Tyk2 – Tyrosine-protein kinase, Rattus norvegicus

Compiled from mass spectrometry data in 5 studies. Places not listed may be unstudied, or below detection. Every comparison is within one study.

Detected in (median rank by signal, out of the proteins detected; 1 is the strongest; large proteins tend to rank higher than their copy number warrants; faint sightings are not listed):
• liver; no. 2700 of 5200 (2 studies, 1300 to 4000)
• NR8383 cells; no. 4000 of 6000 (1 study)
• INS-1E cells; no. 5700 of 10000 (1 study)
• frontal cortex; no. 4600 of 6700 (1 study)

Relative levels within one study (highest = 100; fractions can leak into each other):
• fractions of INS-1E cells: nucleus 100, membranes 45, whole 29, cytoplasm 14

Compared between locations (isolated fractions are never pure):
• cytoplasm vs total lysate [Rattus norvegicus INS-1E cells]: 2.6x lower (n=3)
• nucleus vs total lysate [Rattus norvegicus INS-1E cells]: 3.2x higher (n=3)